## Caenorhabditis elegans C05C10.3 Probable succinyl-CoA:3-ketoacid coenzyme A transferase, mitochondrial

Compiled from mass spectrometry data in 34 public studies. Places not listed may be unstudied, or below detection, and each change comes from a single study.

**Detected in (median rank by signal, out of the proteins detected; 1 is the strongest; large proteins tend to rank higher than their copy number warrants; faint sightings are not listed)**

• gravid adult	rank 170 of 3400 (1 study)
• intestine	rank 230 of 2100 (1 study)
• whole animal	rank 340 of 4300 (5 studies, 230 to 460)
• whole organism	rank 380 of 4100 (6 studies, 360 to 590)
• whole body	rank 460 of 4700 (11 studies, middle half 310 to 620)
• L4 larva	rank 510 of 3800 (2 studies, 320 to 700)
• young adult	rank 480 of 3000 (4 studies, 270 to 630)
• adult worm	rank 620 of 2100 (1 study)
• gonad	rank 730 of 2500 (1 study)
• larva	rank 1000 of 3300 (1 study)
• dauer larva	rank 1000 of 3100 (1 study)
• whole worm	rank 990 of 1400 (1 study)

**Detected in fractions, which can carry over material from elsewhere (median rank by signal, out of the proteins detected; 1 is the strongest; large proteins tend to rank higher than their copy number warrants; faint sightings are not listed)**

• whole animal, insoluble fraction	rank 320 of 3900 (1 study)
• whole-animal lysate, insoluble fraction	rank 360 of 2700 (1 study)
• whole-animal lysate, soluble fraction	rank 610 of 4000 (1 study)
• whole animal, polysomes	rank 590 of 2900 (1 study)
• L4 larva, mitochondria	rank 1000 of 5900 (1 study)

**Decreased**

• single whole adult Caenorhabditis elegans worms | adult day 10 vs adult day 5 | 1.9-fold (n=10)
• insoluble protein aggregates from Caenorhabditis elegans | day 6 vs day 0, wild type | 3.7-fold (n=3)
• whole Caenorhabditis elegans worms | ufd-3 mutant vs wild type | 1.5-fold (n=3)
• soluble fraction of lysate from non-synchronized hsp-17 deletion Caenorhabditis elegans heated at 37 °C | added Sip1 vs no added chaperone | 1.6-fold (n=4)
• whole adult C. elegans worms | day 5 vs day 1 of adulthood, wild type | 1.7-fold (n=4)
• whole adult C. elegans worms | day 15 vs day 1 of adulthood, wild type | 1.7-fold (n=4)

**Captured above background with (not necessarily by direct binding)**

• immunoprecipitates from wild-type Caenorhabditis elegans at day 5 of adulthood | anti-Lys48-linked polyubiquitin IP vs anti-FLAG control IP | 5.5-fold (n=3)
• GFP-Trap pull-downs from Caenorhabditis elegans | GCN-1 pull-down vs N2 control | 18-fold (n=3)

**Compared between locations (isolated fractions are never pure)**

• Caenorhabditis elegans | gonad vs intestine, single-worm tissue | 6.3-fold lower (n=6)
• Caenorhabditis elegans | gonad vs intestine, tissue pooled from five worms | 12-fold lower (n=4)
• Caenorhabditis elegans | gonad vs intestine | 16-fold lower (n=3)